Mrjp2, Major royal jelly protein 2, Apis mellifera [O77061]

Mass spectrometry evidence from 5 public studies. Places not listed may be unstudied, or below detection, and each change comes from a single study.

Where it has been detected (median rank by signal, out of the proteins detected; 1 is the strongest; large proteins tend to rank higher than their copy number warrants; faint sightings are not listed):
venom: #26 of 240 (2 studies, 22 to 29)
antenna: #44 of 380 (1 study)
whole body: #280 of 1700 (1 study)
sperm: #2300 of 3400 (1 study)